Homo sapiens DCDC2B (Doublecortin domain-containing protein 2B)

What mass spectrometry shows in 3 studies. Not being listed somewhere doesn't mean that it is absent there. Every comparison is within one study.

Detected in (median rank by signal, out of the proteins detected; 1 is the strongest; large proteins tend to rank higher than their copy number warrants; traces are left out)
  nasal epithelium ALI culture	#940 of 4300 (1 study)
  bronchoalveolar lavage fluid	#980 of 4600 (1 study)
  nasal epithelium ALI culture (Homo sapiens with Severe acute respiratory syndrome coronavirus 2)	#1000 of 4300 (1 study)
  bronchial epithelial cells	#2500 of 3700 (1 study)